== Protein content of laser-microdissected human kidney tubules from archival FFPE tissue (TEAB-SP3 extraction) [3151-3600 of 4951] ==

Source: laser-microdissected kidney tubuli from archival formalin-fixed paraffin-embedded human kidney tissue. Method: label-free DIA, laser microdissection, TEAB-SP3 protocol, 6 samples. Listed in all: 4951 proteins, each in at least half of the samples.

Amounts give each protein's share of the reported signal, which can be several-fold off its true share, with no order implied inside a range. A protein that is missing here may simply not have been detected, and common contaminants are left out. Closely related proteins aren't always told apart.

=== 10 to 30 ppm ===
Gene	Description
AADAT	Kynurenine/alpha-aminoadipate aminotransferase, mitochondrial
ABCA8	ABC-type organic anion transporter ABCA8
ABI2	Abl interactor 2
ABR	Active breakpoint cluster region-related protein
ACP6	Lysophosphatidic acid phosphatase type 6
ACTL6A	Actin-like protein 6A
ACTR1A	Alpha-centractin
ADAM9	Disintegrin and metalloproteinase domain-containing protein 9
ADAMTSL5	ADAMTS-like protein 5
AGAP3	Arf-GAP with GTPase, ANK repeat and PH domain-containing protein 3
AGXT	Alanine--glyoxylate aminotransferase
AHSG	Alpha-2-HS-glycoprotein
AKAP10	A-kinase anchor protein 10, mitochondrial
AKR1B10	Aldo-keto reductase family 1 member B10
AKT1S1	Proline-rich AKT1 substrate 1
ALG2	Alpha-1,3/1,6-mannosyltransferase ALG2
ANKS1A	Ankyrin repeat and SAM domain-containing protein 1A
AP1G2	AP-1 complex subunit gamma-like 2
APOA2	Apolipoprotein A-II
APP	Amyloid-beta precursor protein
ARHGAP10	Rho GTPase-activating protein 10
ARHGAP35	Rho GTPase-activating protein 35
ARHGEF2	Rho guanine nucleotide exchange factor 2
ARHGEF28	Rho guanine nucleotide exchange factor 28
ARID2	AT-rich interactive domain-containing protein 2
ARMC10	Armadillo repeat-containing protein 10
ARMT1	Damage-control phosphatase ARMT1
ARPP19	cAMP-regulated phosphoprotein 19
ARRB1	Beta-arrestin-1
ASCC2	Activating signal cointegrator 1 complex subunit 2
ASH2L	Set1/Ash2 histone methyltransferase complex subunit ASH2
ASPG	60 kDa lysophospholipase
ATG2B	Autophagy-related protein 2 homolog B
ATG3	Ubiquitin-like-conjugating enzyme ATG3
ATP7A	Copper-transporting ATPase 1
ATXN3	Ataxin-3
B3GAT3	Galactosylgalactosylxylosylprotein 3-beta-glucuronosyltransferase 3
BCL2L1	Bcl-2-like protein 1
BICC1	Protein bicaudal C homolog 1
BLOC1S1	Biogenesis of lysosome-related organelles complex 1 subunit 1
BRAT1	Integrator complex assembly factor BRAT1
BTD	Biotinidase
C17orf75	Protein Njmu-R1
C1QA	Complement C1q subcomponent subunit A
C1QB	Complement C1q subcomponent subunit B
C1R	Complement C1r subcomponent
C1S	Complement C1s subcomponent
C2	Complement C2
C8B	Complement component C8 beta chain
CA3	Carbonic anhydrase 3
CACNA2D1	Voltage-dependent calcium channel subunit alpha-2/delta-1
CAMP	Cathelicidin antimicrobial peptide
CCDC86	Coiled-coil domain-containing protein 86
CD14	Monocyte differentiation antigen CD14
CD5L	CD5 antigen-like
CDC42BPG	Serine/threonine-protein kinase MRCK gamma
CDV3	Protein CDV3 homolog
CEACAM1	Cell adhesion molecule CEACAM1
CHL1	Neural cell adhesion molecule L1-like protein
CHLSN	Protein cholesin
CHMP4A	Charged multivesicular body protein 4a
CHMP6	Charged multivesicular body protein 6
CIAO1	Probable cytosolic iron-sulfur protein assembly protein CIAO1
CLCNKB	Chloride channel protein ClC-Kb
CLPP	ATP-dependent Clp protease proteolytic subunit, mitochondrial
CLPTM1L	Lipid scramblase CLPTM1L
CMTR1	Cap-specific mRNA (nucleoside-2'-O-)-methyltransferase 1
CNOT2	CCR4-NOT transcription complex subunit 2
CNPY2	Protein canopy homolog 2
COA7	Cytochrome c oxidase assembly factor 7
COG1	Conserved oligomeric Golgi complex subunit 1
COG5	Conserved oligomeric Golgi complex subunit 5
COMMD5	COMM domain-containing protein 5
COPE	Coatomer subunit epsilon
COPG2	Coatomer subunit gamma-2
COQ5	2-methoxy-6-polyprenyl-1,4-benzoquinol methylase, mitochondrial
CPM	Carboxypeptidase M
CPOX	Oxygen-dependent coproporphyrinogen-III oxidase, mitochondrial
CPSF1	Cleavage and polyadenylation specificity factor subunit 1
CRTAC1	Cartilage acidic protein 1
CRTC1	CREB-regulated transcription coactivator 1
CRYBB3	Beta-crystallin B3
CSNK1G2	Casein kinase I isoform gamma-2
CST6	Cystatin-M
CSTF1	Cleavage stimulation factor subunit 1
CTTNBP2NL	CTTNBP2 N-terminal-like protein
CWF19L1	CWF19-like protein 1
CYGB	Cytoglobin
CYP27B1	25-hydroxyvitamin D-1 alpha hydroxylase, mitochondrial
CYTH3/CYTH2	Cytohesin-3
DCAF11	DDB1- and CUL4-associated factor 11
DCAF8	DDB1- and CUL4-associated factor 8
DCAKD	Dephospho-CoA kinase domain-containing protein
DDX21	Nucleolar RNA helicase 2
DDX54	ATP-dependent RNA helicase DDX54
DENND4C	DENN domain-containing protein 4C
DHRS7B	Dehydrogenase/reductase SDR family member 7B
DHX16	Pre-mRNA-splicing factor ATP-dependent RNA helicase DHX16
DIP2A	Disco-interacting protein 2 homolog A
DIP2C	Disco-interacting protein 2 homolog C
DMAC2L	ATP synthase subunit s, mitochondrial
DNAJC10	DnaJ homolog subfamily C member 10
DNAJC12	DnaJ homolog subfamily C member 12
DNAJC2	DnaJ homolog subfamily C member 2
DR1	Protein Dr1
DTNB	Dystrobrevin beta
EGFL7	Epidermal growth factor-like protein 7
EHD2	EH domain-containing protein 2
EIF2B1	Translation initiation factor eIF2B subunit alpha
EIF2D	Eukaryotic translation initiation factor 2D
EIF5A/EIF5AL1/EIF5A2	Eukaryotic translation initiation factor 5A-1
ELL	RNA polymerase II elongation factor ELL
ELMO2	Engulfment and cell motility protein 2
ELMOD2	ELMO domain-containing protein 2
ELOA	Elongin-A
EML1	Echinoderm microtubule-associated protein-like 1
ENG	Endoglin
ENPP1	Ectonucleotide pyrophosphatase/phosphodiesterase family member 1
ENTPD2	Ectonucleoside triphosphate diphosphohydrolase 2
ENY2	Transcription and mRNA export factor ENY2
EPB41L5	Band 4.1-like protein 5
EPB42	Protein 4.2
EPHB4	Ephrin type-B receptor 4
EPM2AIP1	EPM2A-interacting protein 1
EPN1	Epsin-1
EPS8L1	Epidermal growth factor receptor kinase substrate 8-like protein 1
ERAL1	GTPase Era, mitochondrial
ERBB2	Receptor tyrosine-protein kinase erbB-2
ERLIN1	Erlin-1
EXD2	Exonuclease 3'-5' domain-containing protein 2
EXOSC5	Exosome complex component RRP46
FAAH	Fatty-acid amide hydrolase 1
FAF1	FAS-associated factor 1
FAM114A2	Protein FAM114A2
FAM50A	Protein FAM50A
FARP2	FERM, ARHGEF and pleckstrin domain-containing protein 2
FDPS	Farnesyl pyrophosphate synthase
FHIT	Bis(5'-adenosyl)-triphosphatase
FOLR1	Folate receptor alpha
GALNS	N-acetylgalactosamine-6-sulfatase
GATC	Glutamyl-tRNA(Gln) amidotransferase subunit C, mitochondrial
GCC1	GRIP and coiled-coil domain-containing protein 1
GMDS	GDP-mannose 4,6 dehydratase
GMPR	GMP reductase 1
GNG12	Guanine nucleotide-binding protein G(I)/G(S)/G(O) subunit gamma-12
GOPC	Golgi-associated PDZ and coiled-coil motif-containing protein
GRB7	Growth factor receptor-bound protein 7
GRK2	Beta-adrenergic receptor kinase 1
GSDME	Gasdermin-E
GTF3C1	General transcription factor 3C polypeptide 1
GTF3C3	General transcription factor 3C polypeptide 3
GTPBP4	GTP-binding protein 4
H3-3A	Histone H3.3
HCLS1	Hematopoietic lineage cell-specific protein
HIGD1A	HIG1 domain family member 1A, mitochondrial
HLA-DRA	HLA class II histocompatibility antigen, DR alpha chain
HMGB3	High mobility group protein B3
HPCAL1	Hippocalcin-like protein 1
HSD17B12	Very-long-chain 3-oxoacyl-CoA reductase
HTATIP2	Protein HTATIP2
HYI	Putative hydroxypyruvate isomerase
IDH3G	Isocitrate dehydrogenase [NAD] subunit gamma, mitochondrial
IFT140	Intraflagellar transport protein 140 homolog
IFT27	Intraflagellar transport protein 27 homolog
IGFBP2	Insulin-like growth factor-binding protein 2
IGFBP3	Insulin-like growth factor-binding protein 3
IGFBP4	Insulin-like growth factor-binding protein 4
IGHG4	Immunoglobulin heavy constant gamma 4
IGHV3-49	Immunoglobulin heavy variable 3-49
IKBKB	Inhibitor of nuclear factor kappa-B kinase subunit beta
IL18	Interleukin-18
IL36G	Interleukin-36 gamma
ITGA5	Integrin alpha-5
ITGAV	Integrin alpha-V
ITPA	Inosine triphosphate pyrophosphatase
ITPR1	Inositol 1,4,5-trisphosphate-gated calcium channel ITPR1
ITPR2	Inositol 1,4,5-trisphosphate-gated calcium channel ITPR2
KDM2A	Lysine-specific demethylase 2A
KIAA0319L	Dyslexia-associated protein KIAA0319-like protein
KIDINS220	Kinase D-interacting substrate of 220 kDa
KIF1B	Kinesin-like protein KIF1B
KIF2A	Kinesin-like protein KIF2A
KIFAP3	Kinesin-associated protein 3
KLC1	Kinesin light chain 1
KPNA6	Importin subunit alpha-7
KYNU	Kynureninase
LAMA2	Laminin subunit alpha-2
LAMTOR3	Ragulator complex protein LAMTOR3
LANCL2	LanC-like protein 2
LCN2	Neutrophil gelatinase-associated lipocalin
LIMS1	LIM and senescent cell antigen-like-containing domain protein 1
LLGL1	Lethal(2) giant larvae protein homolog 1
LNPEP	Leucyl-cystinyl aminopeptidase
LRG1	Leucine-rich alpha-2-glycoprotein
LRMDA	Leucine-rich melanocyte differentiation-associated protein
LRRC59	Leucine-rich repeat-containing protein 59
LSM14A	Protein LSM14 homolog A
LSM14B	Protein LSM14 homolog B
MALT1	Mucosa-associated lymphoid tissue lymphoma translocation protein 1
MANF	Mesencephalic astrocyte-derived neurotrophic factor
MAP1A	Microtubule-associated protein 1A
MAP6	Microtubule-associated protein 6
MAPK13	Mitogen-activated protein kinase 13
MARK2	Serine/threonine-protein kinase MARK2
MARVELD3	MARVEL domain-containing protein 3
MCAM	Cell surface glycoprotein MUC18
MCM4	DNA replication licensing factor MCM4
MCM5	DNA replication licensing factor MCM5
MECR	Enoyl-[acyl-carrier-protein] reductase, mitochondrial
MEPCE	7SK snRNA methylphosphate capping enzyme
METAP2	Methionine aminopeptidase 2
MICAL3	[F-actin]-monooxygenase MICAL3
MICALL1	MICAL-like protein 1
MINDY1	Ubiquitin carboxyl-terminal hydrolase MINDY-1
MIX23	Protein MIX23
MOB1B/MOB1A	MOB kinase activator 1B
MOCS1	Molybdenum cofactor biosynthesis protein 1
MPO	Myeloperoxidase
MPP2	MAGUK p55 subfamily member 2
MRM3	rRNA methyltransferase 3, mitochondrial
MRPL14	Large ribosomal subunit protein uL14m
MRPL16	Large ribosomal subunit protein uL16m
MRPL27	Large ribosomal subunit protein bL27m
MRPL3	Large ribosomal subunit protein uL3m
MRPL55	Large ribosomal subunit protein mL55
MRPL9	Large ribosomal subunit protein bL9m
MRPS10	Small ribosomal subunit protein uS10m
MRPS14	Small ribosomal subunit protein uS14m
MRPS34	Small ribosomal subunit protein mS34
MSI2	RNA-binding protein Musashi homolog 2
MST1	Hepatocyte growth factor-like protein
MT-ND5	NADH-ubiquinone oxidoreductase chain 5
MTA1	Metastasis-associated protein MTA1
MTFP1	Mitochondrial fission process protein 1
MTMR3	Phosphatidylinositol-3,5-bisphosphate 3-phosphatase MTMR3
MTMR6	Phosphatidylinositol-3,5-bisphosphate 3-phosphatase MTMR6
MVD	Diphosphomevalonate decarboxylase
MX1	Interferon-induced GTP-binding protein Mx1
MYL3	Myosin light chain 3
MZT2B	Mitotic-spindle organizing protein 2B
NAA10	N-alpha-acetyltransferase 10
NAT10	RNA cytidine acetyltransferase
NAV2	Neuron navigator 2
NCBP3	Nuclear cap-binding protein subunit 3
NDUFAF7	Protein arginine methyltransferase NDUFAF7, mitochondrial
NDUFB7	NADH dehydrogenase [ubiquinone] 1 beta subcomplex subunit 7
NDUFS4	NADH dehydrogenase [ubiquinone] iron-sulfur protein 4, mitochondrial
NEGR1	Neuronal growth regulator 1
NEK7	Serine/threonine-protein kinase Nek7
NELFA	Negative elongation factor A
NEMF	Ribosome quality control complex subunit NEMF
NEU2	Sialidase-2
NFIB	Nuclear factor 1 B-type
NFIC	Nuclear factor 1 C-type
NFIX	Nuclear factor 1 X-type
NFKB1	Nuclear factor NF-kappa-B p105 subunit
NIN	Ninein
NMNAT1	Nicotinamide/nicotinic acid mononucleotide adenylyltransferase 1
NOC3L	Nucleolar complex protein 3 homolog
NOS3	Nitric oxide synthase 3
NOSIP	Nitric oxide synthase-interacting protein
NOVA2	RNA-binding protein Nova-2
NRBP2	Nuclear receptor-binding protein 2
NRCAM	Neuronal cell adhesion molecule
NRF1	Nuclear respiratory factor 1
NRIP2	Nuclear receptor-interacting protein 2
NRP1	Neuropilin-1
NT5DC1	5'-nucleotidase domain-containing protein 1
NUDT16L1	Tudor-interacting repair regulator protein
NUDT8	Mitochondrial coenzyme A diphosphatase NUDT8
NUP107	Nuclear pore complex protein Nup107
NUP85	Nuclear pore complex protein Nup85
NXF1	Nuclear RNA export factor 1
OCIAD2	OCIA domain-containing protein 2
ODR4	Protein odr-4 homolog
OGT	UDP-N-acetylglucosamine--peptide N-acetylglucosaminyltransferase 110 kDa subunit
OLFML1	Olfactomedin-like protein 1
OXA1L	Mitochondrial inner membrane protein OXA1L
OXR1	Oxidation resistance protein 1
PAF1	RNA polymerase II-associated factor 1 homolog
PALMD	Palmdelphin
PARD3	Partitioning defective 3 homolog
PARD3B	Partitioning defective 3 homolog B
PCF11	Pre-mRNA cleavage complex 2 protein Pcf11
PDCD11	Protein RRP5 homolog
PDPK1	3-phosphoinositide-dependent protein kinase 1
PELO	Protein pelota homolog
PEX1	Peroxisomal ATPase PEX1
PFDN6	Prefoldin subunit 6
PHYHIPL	Phytanoyl-CoA hydroxylase-interacting protein-like
PIGK	GPI-anchor transamidase
PIP4K2C	Phosphatidylinositol 5-phosphate 4-kinase type-2 gamma
PKN2	Serine/threonine-protein kinase N2
PLIN2	Perilipin-2
POFUT1	GDP-fucose protein O-fucosyltransferase 1
POGLUT1	Protein O-glucosyltransferase 1
POLR1D	DNA-directed RNA polymerases I and III subunit RPAC2
POP1	Ribonucleases P/MRP protein subunit POP1
PPIG	Peptidyl-prolyl cis-trans isomerase G
PPIP5K2	Inositol hexakisphosphate and diphosphoinositol-pentakisphosphate kinase 2
PPP1CC	Serine/threonine-protein phosphatase PP1-gamma catalytic subunit
PRKACA	cAMP-dependent protein kinase catalytic subunit alpha
PROS1	Vitamin K-dependent protein S
PRPF38A	Pre-mRNA-splicing factor 38A
PRPS1L1	Ribose-phosphate pyrophosphokinase 3
PRR12	Proline-rich protein 12
PSIP1	PC4 and SFRS1-interacting protein
PSMB3	Proteasome subunit beta type-3
PSMB9	Proteasome subunit beta type-9
PSMD12	26S proteasome non-ATPase regulatory subunit 12
PTGDS	Prostaglandin-H2 D-isomerase
PTMA	Prothymosin alpha
PTPRM	Receptor-type tyrosine-protein phosphatase mu
PUS1	Pseudouridylate synthase 1 homolog
PXDN	Peroxidasin homolog
PYCARD	Apoptosis-associated speck-like protein containing a CARD
PYCR3	Pyrroline-5-carboxylate reductase 3
QSOX1	Sulfhydryl oxidase 1
RAB23	Ras-related protein Rab-23
RAB25	Ras-related protein Rab-25
RAD23A	UV excision repair protein RAD23 homolog A
RAP1GDS1	Rap1 GTPase-GDP dissociation stimulator 1
RARS2	Probable arginine--tRNA ligase, mitochondrial
RASIP1	Ras-interacting protein 1
RBBP7	Histone-binding protein RBBP7
RBM25	RNA-binding protein 25
RBM27	RNA-binding protein 27
RBM42	RNA-binding protein 42
RBPMS	RNA-binding protein with multiple splicing
RCC1L	RCC1-like G exchanging factor-like protein
RECQL	ATP-dependent DNA helicase Q1
RGL3	Ral guanine nucleotide dissociation stimulator-like 3
RHOC	Rho-related GTP-binding protein RhoC
RNF114	E3 ubiquitin-protein ligase RNF114
RNF185	E3 ubiquitin-protein ligase RNF185
RNF214	RING finger protein 214
RNF5	E3 ubiquitin-protein ligase RNF5
RPIA	Ribose-5-phosphate isomerase
RPL26L1	Ribosomal protein uL24-like
RPS19BP1	Active regulator of SIRT1
RPS29	Small ribosomal subunit protein uS14
RPTOR	Regulatory-associated protein of mTOR
RRAS	Ras-related protein R-Ras
RTRAF	RNA transcription, translation and transport factor protein
S100A4	Protein S100-A4
SBF2	Myotubularin-related protein 13
SCARB1	Scavenger receptor class B member 1
SELENOS	Selenoprotein S
SEPHS1	Selenide, water dikinase 1
SEPTIN5	Septin-5
SERPINB7	Serpin B7
SERPINF2	Alpha-2-antiplasmin
SESTD1	SEC14 domain and spectrin repeat-containing protein 1
SH3GL2	Endophilin-A1
SHANK3	SH3 and multiple ankyrin repeat domains protein 3
SIRPA	Tyrosine-protein phosphatase non-receptor type substrate 1
SKP1	S-phase kinase-associated protein 1
SLC22A13	Solute carrier family 22 member 13
SLC22A5	Organic cation/carnitine transporter 2
SLC25A22	Mitochondrial glutamate carrier 1
SLC25A30	Kidney mitochondrial carrier protein 1
SLC25A36	Solute carrier family 25 member 36
SLC27A3	Long-chain fatty acid transport protein 3
SLC34A3	Sodium-dependent phosphate transport protein 2C
SLC35F6	Solute carrier family 35 member F6
SLC47A1	Multidrug and toxin extrusion protein 1
SLC5A9	Sodium/glucose cotransporter 4
SLCO4C1	Solute carrier organic anion transporter family member 4C1
SMARCA4	SWI/SNF-related matrix-associated actin-dependent regulator of chromatin subfamily A member 4
SMG9	Nonsense-mediated mRNA decay factor SMG9
SMTNL2	Smoothelin-like protein 2
SNRNP27	U4/U6.U5 small nuclear ribonucleoprotein 27 kDa protein
SPART	Spartin
SS18	Protein SSXT
SSH3	Protein phosphatase Slingshot homolog 3
STAB1	Stabilin-1
STAG1	Cohesin subunit SA-1
STAU2	Double-stranded RNA-binding protein Staufen homolog 2
STEAP3	Metalloreductase STEAP3
STK3	Serine/threonine-protein kinase 3
STX12	Syntaxin-12
STX16	Syntaxin-16
STX18	Syntaxin-18
STX5	Syntaxin-5
SVIL	Supervillin
TACC1	Transforming acidic coiled-coil-containing protein 1
TAF4	Transcription initiation factor TFIID subunit 4
TASOR	Protein TASOR
TBC1D10A	TBC1 domain family member 10A
TBC1D13	TBC1 domain family member 13
TBL2	Transducin beta-like protein 2
TEAD1/TEAD4/TEAD2/…	Transcriptional enhancer factor TEF-1
TEP1	Telomerase protein component 1
TES	Testin
TFG	Protein TFG
THOC7	THO complex subunit 7
THUMPD1	THUMP domain-containing protein 1
THUMPD3	tRNA (guanine(6)-N(2))-methyltransferase THUMP3
TJAP1	Tight junction-associated protein 1
TLE3	Transducin-like enhancer protein 3
TMED7	Transmembrane emp24 domain-containing protein 7
TMED8	Protein TMED8
TMEM126A	Transmembrane protein 126A
TMEM143	Transmembrane protein 143
TMEM192	Transmembrane protein 192
TMLHE	Trimethyllysine dioxygenase, mitochondrial
TMUB1	Transmembrane and ubiquitin-like domain-containing protein 1
TMX2	Thioredoxin-related transmembrane protein 2
TNFAIP2	Tumor necrosis factor alpha-induced protein 2
TOM1L1	TOM1-like protein 1
TOR1A	Torsin-1A
TPD52	Tumor protein D52
TPPP	Tubulin polymerization-promoting protein
TPPP3	Tubulin polymerization-promoting protein family member 3
TRABD	TraB domain-containing protein
TRAPPC4	Trafficking protein particle complex subunit 4
TRAPPC9	Trafficking protein particle complex subunit 9
TREH	Trehalase
TRIM26	Tripartite motif-containing protein 26
TRIM3	Tripartite motif-containing protein 3
TRIP10	Cdc42-interacting protein 4
TSSC4	U5 small nuclear ribonucleoprotein TSSC4
TTN	Titin
TUBGCP2	Gamma-tubulin complex component 2
TXLNG	Gamma-taxilin
UAP1	UDP-N-acetylhexosamine pyrophosphorylase
UBA7	Ubiquitin-like modifier-activating enzyme 7
UBE3A	Ubiquitin-protein ligase E3A
UBE4A	Ubiquitin conjugation factor E4 A
UBQLN2	Ubiquilin-2
UBR5	E3 ubiquitin-protein ligase UBR5
UNC119B	Protein unc-119 homolog B
UQCC3	Ubiquinol-cytochrome-c reductase complex assembly factor 3
UROD	Uroporphyrinogen decarboxylase
USE1	Vesicle transport protein USE1
USP19	Ubiquitin carboxyl-terminal hydrolase 19
USP2	Ubiquitin carboxyl-terminal hydrolase 2
USP47	Ubiquitin carboxyl-terminal hydrolase 47
USP8	Ubiquitin carboxyl-terminal hydrolase 8
VPS33A	Vacuolar protein sorting-associated protein 33A
VPS33B	Vacuolar protein sorting-associated protein 33B
VPS53	Vacuolar protein sorting-associated protein 53 homolog
WDFY1	WD repeat and FYVE domain-containing protein 1
WDR24	GATOR2 complex protein WDR24
WDR36	WD repeat-containing protein 36
WDR46	WD repeat-containing protein 46
WDR5	WD repeat-containing protein 5
ZBTB20	Zinc finger and BTB domain-containing protein 20
ZNF207	BUB3-interacting and GLEBS motif-containing protein ZNF207
ZRANB2	Zinc finger Ran-binding domain-containing protein 2